**4-(Methylsulfinyl)butanenitrile**

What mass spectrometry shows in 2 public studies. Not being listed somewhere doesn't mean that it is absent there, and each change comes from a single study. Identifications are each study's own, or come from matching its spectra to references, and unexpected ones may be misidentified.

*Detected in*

cabbage head (Brassica oleracea) | 1 study
bulb middle part (Brassica oleracea) | 1 study
bulb peel (Brassica oleracea) | 1 study
leaf lamina (Brassica oleracea) | 1 study
leaf midvein (Brassica oleracea) | 1 study
leaf stalk (Brassica oleracea) | 1 study

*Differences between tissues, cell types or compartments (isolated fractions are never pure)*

kohlrabi (Brassica oleracea var. gongylodes) plants grown in a phytochamber | bulb middle part vs bulb core | 35x higher (n=10)
kohlrabi (Brassica oleracea var. gongylodes) plants grown in a phytochamber | bulb peel vs bulb core | 36x higher (n=10)